# Taf2 Transcription initiation factor TFIID subunit 2, Mus musculus [Q8C176]

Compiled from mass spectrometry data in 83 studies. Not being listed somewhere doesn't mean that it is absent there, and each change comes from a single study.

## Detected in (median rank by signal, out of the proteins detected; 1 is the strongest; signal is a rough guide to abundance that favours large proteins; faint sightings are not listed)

- bone marrow stromal cells | rank 230 of 800 (1 study)
- MH22a cells | rank 2000 of 6300 (1 study)
- T-cell blasts | rank 2200 of 4100 (1 study)
- small intestine | rank 2900 of 6900 (1 study)
- spermatocytes | rank 2900 of 7000 (1 study)
- anterior presomitic mesoderm | rank 3000 of 7500 (1 study)
- round spermatids | rank 3000 of 7000 (1 study)
- B cells | rank 3100 of 6800 (2 studies, 2700 to 3500)
- somites | rank 3400 of 7500 (1 study)
- cytotoxic T cells | rank 3200 of 6800 (2 studies, 3100 to 3300)
- embryonic stem cells | rank 3300 of 7000 (8 studies, middle half 2900 to 3600)
- spleen B cells | rank 3100 of 5900 (2 studies, 2900 to 3300)
- activated B cells | rank 3600 of 7800 (2 studies, 2900 to 4300)
- lymph node T cells | rank 3400 of 7000 (1 study)
- naive CD4+ T cells | rank 2800 of 4500 (1 study)
- spermatogonia | rank 3600 of 7300 (1 study)
- liver endothelial cells | rank 2700 of 4100 (1 study)
- NIH-3T3 cells | rank 3600 of 6800 (1 study)
- posterior presomitic mesoderm | rank 3800 of 7400 (1 study)
- Hepa 1-6 cells | rank 3900 of 7800 (1 study)
- mIMCD3 cells | rank 3300 of 5400 (1 study)
- activated CD4+ T cells | rank 3100 of 4600 (2 studies, 2900 to 3300)
- blood progenitor cells | rank 4100 of 8300 (1 study)
- naive CD8+ T cells | rank 3000 of 4300 (1 study)
- hepatoma cells | rank 4300 of 8600 (1 study)
- NSC-34 cells | rank 3700 of 6300 (1 study)
- CD8+ T cells | rank 4000 of 6900 (8 studies, middle half 3700 to 4400)
- Th17 cells | rank 3700 of 6000 (1 study)
- B16-F10 cells | rank 4100 of 7400 (1 study)
- bone marrow-derived macrophages | rank 4200 of 7800 (1 study)
- Th2 cells | rank 4100 of 7200 (2 studies, 3900 to 4300)
- testis | rank 4300 of 7800 (4 studies, 3500 to 5900)
- glomeruli | rank 4800 of 9700 (1 study)
- T cells | rank 4000 of 6800 (2 studies, 3300 to 4800)
- CD4+ T cells | rank 4200 of 7200 (4 studies, 3500 to 4500)
- microglia | rank 4200 of 7000 (3 studies, 2200 to 4300)
- embryonic fibroblasts | rank 4500 of 8000 (6 studies, 2900 to 6100)
- thymus | rank 4500 of 7900 (2 studies, 4200 to 4700)
- embryo head | rank 4400 of 7400 (1 study)
- kidney glomerulus | rank 4900 of 8800 (1 study)
- lung | rank 5300 of 9700 (1 study)
- pluripotent stem cells | rank 4500 of 7000 (1 study)
- N9 microglia | rank 4400 of 6300 (1 study)
- spinal cord macrophages | rank 5000 of 8400 (1 study)
- IMG microglial cells | rank 5100 of 8100 (1 study)
- C2C12 cells | rank 4800 of 7200 (1 study)
- colon | rank 5200 of 7500 (1 study)
- fibroblasts | rank 5500 of 7900 (1 study)
- kidney | rank 7200 of 11000 (1 study)
- liver | rank 7300 of 11000 (1 study)

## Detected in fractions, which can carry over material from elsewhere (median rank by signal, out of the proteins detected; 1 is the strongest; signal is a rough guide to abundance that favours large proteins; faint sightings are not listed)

- T-cell blasts, T-cell immunological synaptosomes | rank 780 of 3300 (1 study)
- embryonic stem cells, nucleus | rank 1200 of 4200 (1 study)
- embryonic stem cells, chromatin | rank 2200 of 7900 (1 study)

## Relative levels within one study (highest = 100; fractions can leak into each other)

- fractions of neural stem cells: nucleus 100, cytosol 34, whole 33

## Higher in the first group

- CHIR99021 only (PD0325901 withdrawn) for 1 day vs 2iL — mouse E14Tg2a embryonic stem cells — quantified only in CHIR only d1 (n=3)

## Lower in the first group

- activated vs naive — primary B cells from mouse lymph nodes — 1.6× (n=3)
- anti-CD40 (40 h) vs naive — B cells purified from lymph nodes of adult C57BL/6 mice — 1.9× (n=3)
- 120 h vs 0 h — mouse embryonic stem cell-derived gastruloids — 1.5× (n=3)
- fluvastatin pre-treatment vs none, both LPS + IL-4 in cholesterol-free medium — splenic B cells from adult C57BL/6J mice — 1.5× (n=4)

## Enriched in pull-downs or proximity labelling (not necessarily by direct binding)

- FLAG-C18ORF25 pull-down vs FLAG-GFP alone, basal state — anti-FLAG pull-downs from mouse C2C12 myotubes expressing FLAG-C18ORF25 vs anti-FLAG pull-downs from mouse C2C12 myotubes expressing FLAG-GFP — 2.7× (n=4)
- BRD2 (anti-mAID) pull-down vs IgG control — anti-mAID pull-downs from nuclear extracts of mouse embryonic stem cells with endogenous BRD2-mAID-V5 — quantified only in BRD2 pull-down (n=3)

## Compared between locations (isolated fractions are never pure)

- nucleus vs whole cell input — mouse neural stem cells — 3.1× higher (n=4)
- nucleus vs cytosol — mouse neural stem cells — 2.9× higher (n=4)
- TIS vs parental cell lysate — Mus musculus T-cell blasts — 9.1× higher (n=3)
- exosomes vs parental cell lysate — Mus musculus T-cell blasts — 2.9× higher (n=3)
- TIS vs parental cell lysate — Mus musculus T-cell blasts — 8.3× higher (n=3)
- exosomes vs parental cell lysate — Mus musculus T-cell blasts — 3.5× higher (n=3)

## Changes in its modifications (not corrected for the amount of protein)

- S1090 phosphorylation (Q8C176): 32 °C vs 37 °C, both in 350 mOsm/l medium — quiescent primary lung fibroblasts from mice, grown to confluence in culture — 1.5× higher (n=2)
- S1093 phosphorylation (Q8C176): TNF vs untreated, both insulin-stimulated — mouse 3T3-L1 adipocytes differentiated in culture — 2.4× higher (n=4)
- S1093 phosphorylation (Q8C176): ruxolitinib and EPO vs EPO alone, wild-type JAK2 — mouse Ba/F3 pro-B cells expressing JAK2 — 2.1× higher (n=4)
- S1099 and/or S1103 phosphorylation (Q8C176): Ybx1 shRNA knockdown vs non-targeting shRNA — mouse Ba/F3 pro-B cells expressing JAK2 V617F — quantified only in Ybx1 knockdown (n=4)
- Y783 phosphotyrosine (Q8C176): Fgfr2 lacking exon 18 vs full-length Fgfr2 — mouse NMuMG mammary epithelial cells stably expressing the indicated construct — 2× higher (n=3)